Lama4 – Laminin subunit alpha-4 in Rattus norvegicus

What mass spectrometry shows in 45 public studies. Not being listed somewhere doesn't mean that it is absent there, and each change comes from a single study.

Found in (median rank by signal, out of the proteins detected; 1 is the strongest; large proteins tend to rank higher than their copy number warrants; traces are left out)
biotube graft [rank 120 of 1600 (1 study)]
right atrium [rank 500 of 5700 (1 study)]
left ventricle [rank 500 of 5400 (1 study)]
left atrium [rank 520 of 5600 (1 study)]
trigeminal ganglion [rank 540 of 4800 (1 study)]
glomerulus [rank 640 of 6200 (1 study)]
right ventricle [rank 620 of 5300 (1 study)]
lung [rank 780 of 7600 (2 studies, 540 to 1000)]
heart left ventricle [rank 570 of 3300 (4 studies, 160 to 810)]
colon [rank 420 of 1800 (1 study)]
primitive heart tube [rank 920 of 7100 (1 study)]
heart [rank 630 of 3200 (10 studies, middle half 520 to 940)]
cardiomyocyte-neuron co-culture [rank 640 of 2500 (1 study)]
skeletal muscle [rank 810 of 3400 (1 study)]
prostate [rank 900 of 3900 (1 study)]
neurointermediate lobe of pituitary [rank 1500 of 7400 (2 studies, 480 to 2500)]
bone marrow mesenchymal stromal cells [rank 1500 of 7300 (1 study)]
cochlea [rank 830 of 2000 (1 study)]
kidney [rank 1800 of 7300 (3 studies, 1600 to 3500)]
ovary [rank 1000 of 2400 (1 study)]
cardiomyocytes [rank 1400 of 4000 (3 studies, 860 to 2700)]
kidney tubules [rank 2200 of 5900 (1 study)]
cardiac fibroblasts [rank 1500 of 2800 (1 study)]
submandibular gland [rank 2100 of 4700 (1 study)]
cerebral cortex [rank 2000 of 3900 (1 study)]
hippocampus [rank 2700 of 6800 (4 studies, 2500 to 5300)]
testis [rank 2700 of 5600 (1 study)]
atrial cardiomyocytes [rank 2500 of 4400 (1 study)]
medial amygdala [rank 2800 of 4500 (1 study)]
medial prefrontal cortex [rank 2900 of 4500 (1 study)]
heart primordium [rank 3700 of 7200 (1 study)]

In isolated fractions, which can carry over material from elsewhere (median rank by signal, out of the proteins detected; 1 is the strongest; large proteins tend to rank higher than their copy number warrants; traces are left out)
neonatal ventricular myocytes, culture medium [rank 64 of 620 (1 study)]
right ventricle, mitochondria [rank 320 of 2500 (1 study)]

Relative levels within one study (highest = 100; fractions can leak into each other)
lung 100, skeletal muscle 67, kidney 25, testis 13
microvascular fragment spheroids 100, tumor cell spheroids 38, angiotumoroids 23

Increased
primary cells from DMBA-induced mammary tumours of female Wistar rats, expanded in culture; 3D spheroid culture vs 2D monolayer culture: 5.5x (n=5)

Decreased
angiotumoroids of primary rat breast tumor cells co-cultured with adipose-derived microvascular fragments in low-attachment culture vs spheroids of rat adipose-derived microvascular fragments grown in low-attachment culture; angiotumoroid (tumor cells plus microvascular fragments) vs microvascular fragment spheroid: 3.9x (n=4)

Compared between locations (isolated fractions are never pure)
Rattus norvegicus; tubules vs glomeruli, after ex vivo perifusion: 7.6x lower (n=3)
Rattus norvegicus; lung vs kidney: 3.7x higher (n=4)
Rattus norvegicus; leg muscle vs kidney: 2.8x higher (n=4)
Rattus norvegicus; testis vs kidney: 1.9x lower (n=4)